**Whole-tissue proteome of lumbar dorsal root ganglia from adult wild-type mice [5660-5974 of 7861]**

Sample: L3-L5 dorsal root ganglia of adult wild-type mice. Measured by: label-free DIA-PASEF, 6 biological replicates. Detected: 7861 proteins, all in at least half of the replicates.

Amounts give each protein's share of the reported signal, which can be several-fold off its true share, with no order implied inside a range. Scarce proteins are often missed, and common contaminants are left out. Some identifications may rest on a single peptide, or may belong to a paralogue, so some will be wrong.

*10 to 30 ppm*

Abcc1
Abcd4
Abhd15
Adar
Adgrf5
Adgrg1
Adgrl2
Afap1
Agtpbp1
Aif1
Aifm2
Amotl1
Angptl2
Ap4b1
Ap4s1
Ap5z1
Apba2
Aph1a
Aqp4
Arhgap23
Arhgef25
Arl15
Astn1
Atp11c
Atp7a
Atpaf2
Atxn7l3b
B3galt6
Bace1
Bad
Bbs7
Bcl2
Bclaf3
Birc2
Brat1
Brd3
Cacnb4
Camk4
Carmil1
Carmil2
Cars2
Casp1
Casz1
Ccdc167
Cep131
Cers6
Chchd1
Chchd4
Ciao3
Clcn3
Cldn5
Clec3b
Clp1
Cnn1
Cnot2
Cnot8
Coa6
Cobl
Colec12
Coprs
Cox7a1
Csf1r
Csnk1g3
Ctbs
Ctdnep1
Cyp27a1
Dbndd2
Ddc
Dhh
Dlg3
Dmap1
Dpcd
Dpyd
Dstyk
Eif4enif1
Elp6
Entpd4
Entpd6
Epb41l4b
Ercc2
Ercc4
Ermn
F12
Fam107b
Fam131b
Fam185a
Fars2
Fbxl2/Fbxl20
Fbxo30
Fchsd2
Fgd4
Fgfr1
Fhod1
Fmn2
Fmnl3
Focad
Frmd3
Fxyd7
Fyco1
Gbp5
Gdap2
Gfra1
Gfra3
Ggcx
Ghdc
Gkap1
Gng5
Gramd4
Grid2ip
Grik1
Grk5/Grk6
Grk6
Gsdme
Gtf2e1
Gucy1a1
H2-DMa
H2-Eb1
Heatr6
Hk2
Hopx
Hscb
Hspb11
Hykk
Icam1
Ighmbp2
Igsf11
Iigp1
Inpp5b
Insc
Ints3
Ints4
Ints7
Ints9
Itfg2
Itgb2
Itgb5
Jph1
Kazn
Kcnc3
Kcnj13
Kcnma1
Kctd10
Kif15
Kif16b
Kit
Kndc1
Kyat1
Larp6
Limd1
Lipe
Lrch4
Lrrc75a
Lyar
Lztr1
Map4k2
Map4k3
Mars2
Mbl2
Mblac1
Mcf2l
Mcoln1
Mef2d
Mical3
Mknk1
Morc2a
Morf4l2
Mpo
Mrps14
Msh2
Msi1
mt-Co3
Mtmr12
Mug2
Nadk
Ndfip2
Nfat5
Nfatc1
Nfkbia
Nfya
Nfyb
Nol11
Nol9
Nop10
Npr2
Nprl3
Nrbf2
Nrn1
Nrxn1
Nudt19
Nvl
Oasl2
P33monox
Paip2b
Pdlim2
PEDS1
Pex10
Pex6
Phactr1
Phax
Pi16
Pias1/Pias2
Pih1d1
Pik3ca
Plxna2/Plxna4
Plxnc1
Plxnd1
Pno1
Pogz
Pold1
Polr1d
Polr1f
Polr2l
Polr3f
Ppp1r13b
Ppp4r4
Ppwd1
Prmt9
Prom1
Psmg3
Ptcd2
Ptprc
Ptprj
Rab28
Rab30
Rabl2
Rapgef2
Rasa4
Rbsn
Rcan1
Rcbtb1
Rcbtb2
Rdh13
Reep3
Rell1
Rgp1
Rhof
Rnase4
Rps6ka1
Rps6kb1
Rps6kc1
Sbno1
Scaf4/Scaf8
Serpinb8
Sfrp1
Sharpin
Shpk
Sirt3
Slc25a19
Slc25a42
Slc35b3
Slc35f1
Slc38a10
Slc43a3
Slc6a5
Slco3a1
Smarcd3
Smc6
Smg6
Smg7
Smg8
Smg9
Smim12
Smim8
Smndc1
Snx11
Spg11
Srpx
Ssbp2
Stac/Stac2
Stard5
Steep1
Stk16
Sult1a1
Sv2a
Syn3
Syngr2
Syt4
Tbl3
Terf2ip
Tfpt
Thoc3
Timm17a
Tm7sf3
Tmem120b
Tmem223
Tmem258
Tmem263
Tmem38b
Tmem45b
Tmtc4
Tnip1
Tor1b
Tppp2/Tppp3
Trappc2
Trim67
Trpc4ap
Tstd3
Ttc26
Ttc28
Tulp3
Ubtd1
Utp15
Vash1
Vcam1
Virma
Vwa7
Wars2
Wdr41
Wdr43
Wdr70
Zbtb20
Zc3hc1
Zhx2
Znf385a
Znf598